Negative-mode lipid profile of oleate-loaded human Huh-7 hepatoma cells carrying an empty vector

Huh-7 cells come from a human hepatocellular carcinoma and are widely used as a model of liver lipid handling. These cells carried an empty pCMV6 expression vector and serve as the control for the GCKR, PPP1R3B and TM6SF2 overexpression lines. They were grown in delipidated serum and then fed oleic acid bound to albumin for a day before lipids were extracted and measured by reversed-phase LC-MS in negative ion mode.

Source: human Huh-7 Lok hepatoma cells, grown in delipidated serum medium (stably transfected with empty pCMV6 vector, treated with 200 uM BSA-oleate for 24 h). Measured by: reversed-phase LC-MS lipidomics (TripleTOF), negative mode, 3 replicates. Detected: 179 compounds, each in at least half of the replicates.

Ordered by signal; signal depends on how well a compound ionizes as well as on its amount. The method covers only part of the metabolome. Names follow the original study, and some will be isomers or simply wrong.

  FA 18:0
  FA 16:0
  FA 18:1
  PG 34:1
  PC 36:1
  PE 36:3
  PE 38:3
  PC 34:1
  PC 32:1
  PC 36:2
  PC 34:2
  PE 34:3
  PG 40:7
  PC 36:3
  FA 20:0
  PG 36:2
  PC 38:4
  PE 40:8
  PE 34:1
  PE 37:4
  PC 32:2
  PC 32:0
  PI 38:4
  PC 33:1
  PG 38:3
  PC 38:3
  PS 38:4
  PE 32:1
  PC 38:2
  PC 30:0
  PC 34:3
  PI 38:3
  PC 36:4
  PG 40:6
  FA 20:2
  FA 18:2
  PC 30:1
  PE P-38:3
  PG 34:2
  PS 40:6
  PE 42:5
  FA 20:1
  PC 38:5
  PG 38:4
  PE 35:2
  PE 35:4
  PS 34:1
  PC 35:1
  PE P-40:4
  PE 42:4
  PE 39:4
  PG 36:3
  PE P-40:3
  PS 38:3
  PC 35:2
  PE 40:2
  PE 39:3
  FA 22:0
  PG 40:5
  PE 33:2
  PC 35:3
  PE 38:1
  PC 36:5
  PE P-36:4
  PE 33:1
  FA 22:3
  PC 34:4
  Arachidonic acid
  PC 37:3
  PC 31:1
  PE 35:1
  PG 38:5
  PC 31:0
  PC 38:1
  PE 44:4
  FA 24:1
  PC 33:2
  PC 32:3
  PC 40:7
  PI 36:2
  PC 30:2
  PC 28:0
  PG 42:8
  PE P-40:6
  PE P-36:3
  PE 36:6
  PG 36:1
  FA 22:1
  PE 37:1
  PE 42:8
  PE 32:0
  PC 33:0
  PG 44:11
  PE 34:4
  PG 42:9
  PC 40:4
  Cer 18:1;O2/16:0
  PC 37:1
  PE P-38:5
  PG 44:12
  PE P-38:2
  PE P-42:5
  PC 37:4
  PC 37:2
  FA 24:0
  PE 39:6
  PG 38:7
  PC 35:0
  PE 30:0
  PC 40:3
  PE 31:1
  LPE 18:0
  PC 40:6
  PE P-38:6
  FA 22:2
  PC 38:7
  PC 42:3
  PG 38:2
  PE 35:0
  PC 42:4
  PC 42:2
  PE P-40:5
  PC 29:0
  Cer 18:0;O2/16:0
  FA 24:3
  PC 40:2
  PS 38:5
  PE P-34:2
  PE 30:1
  PE P-42:6
  PI 38:5
  PE P-32:1
  PG 36:4
  FA 24:2
  PG 40:8
  PG 42:7
  PS 40:4
  PA 34:1
  PI 40:5
  PG 38:6
  PC 42:1
  PG 42:10
  PC 40:8
  PG 44:10
  PC 40:1
  PS 34:2
  CL 68:4
  CL 70:4
  PG 36:5
  PS 36:4
  PE 36:0
  PE 39:2
  PE P-36:5
  CL 70:3
  PC 36:6
  LPE 20:4
  CL 72:4
  PC 44:3
  PS 40:7
  PC 44:2
  PG 33:1
  PE 40:1
  PS 32:1
  CL 70:5
  PC 28:1
  PC 44:1
  PA 34:2
  PC 42:10
  CL 68:2
  CL 66:4
  PC 39:6
  PG 32:2
  PE 42:3
  PE P-34:3
  PE 42:1
  LPE 22:6
  PA 36:2
  PC 26:0
  PE 31:0

Free saturated fatty acids, palmitate (FA 16:0) and stearate (FA 18:0), give the strongest signals, ahead of oleate (FA 18:1) and the main diacyl phospholipids. Free palmitate and stearate are also common background signals in LC-MS, and negative-mode peak areas depend on how readily each class ionizes, so ranks across classes are not a guide to relative amounts. Phosphatidylcholines, which carry no net charge, are detected in negative mode as anion adducts.